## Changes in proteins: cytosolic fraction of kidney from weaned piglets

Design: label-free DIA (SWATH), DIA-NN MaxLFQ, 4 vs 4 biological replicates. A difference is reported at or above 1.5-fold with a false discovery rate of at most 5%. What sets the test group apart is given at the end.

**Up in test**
REN: 4-fold, 4/4 agree; ISG15: 3.9-fold, 3/3 agree; OAS1: 2.9-fold, 4/4 agree; FBP2: 2.4-fold, 4/4 agree; AK4: 2.4-fold, 4/4 agree; ECI1: 2.3-fold, 4/4 agree; GAPDH: 2.1-fold, 4/4 agree; ADHFE1: 2-fold, 4/4 agree; ABHD14B: 1.9-fold, 4/4 agree; SORD: 1.8-fold, 4/4 agree; PGK1: 1.8-fold, 4/4 agree; ECHDC2: 1.8-fold, 4/4 agree; AADAT: 1.8-fold, 4/4 agree; MDH2: 1.7-fold, 4/4 agree; LOC100622246 (Carbonyl reductase (NADPH)): 1.7-fold, 4/4 agree.
NUDT5: 1.7-fold, 4/4 agree; TMOD2: 1.7-fold, 4/4 agree; ACAA1: 1.7-fold, 4/4 agree; SUCLG1: 1.6-fold, 4/4 agree; AKR1A1: 1.6-fold, 4/4 agree; ACADSB: 1.6-fold, 4/4 agree; CTH: 1.6-fold, 4/4 agree; RAD23B: 1.6-fold, 4/4 agree.

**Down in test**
RPL17: 2.1-fold, 4/4 agree; CGNL1: 2-fold, 4/4 agree; RAB10: 1.9-fold, 4/4 agree; CALB1: 1.8-fold, 4/4 agree; USP7: 1.8-fold, 4/4 agree; BCORL1: 1.8-fold, 4/4 agree; EFEMP1: 1.7-fold, 4/4 agree; CLINT1: 1.7-fold, 4/4 agree; USH1C: 1.6-fold, 4/4 agree; FTH1: 1.6-fold, 4/4 agree; RPS5: 1.6-fold, 4/4 agree; UBE2L3: 1.5-fold, 4/4 agree.

The two groups: antioxidant supplementation vs none, both on mycotoxin-contaminated diet. Weaned piglets received a diet contaminated with aflatoxin B1 (62 µg/kg) and ochratoxin A (479 µg/kg) for 30 days, either alone or together with 5% grapeseed and sea buckthorn meal byproducts, a source of polyphenols and other antioxidants. Ochratoxin A accumulates in and damages the kidney. The cytosolic fraction of kidney tissue was compared between the two diets.

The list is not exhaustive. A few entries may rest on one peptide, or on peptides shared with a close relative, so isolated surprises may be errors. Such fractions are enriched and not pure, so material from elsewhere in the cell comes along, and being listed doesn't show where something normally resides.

With the byproduct meal, several glycolytic, gluconeogenic and fatty-acid oxidation enzymes are higher (GAPDH, PGK1, FBP2, ECI1, ACAA1, ACADSB), as are the interferon-stimulated proteins ISG15 and OAS1. Renin shows the largest rise, but it is made by a small population of juxtaglomerular cells and can vary with sampling of the kidney section. Some of the mitochondrial enzymes (MDH2, SUCLG1) reach this fraction by leakage during homogenization.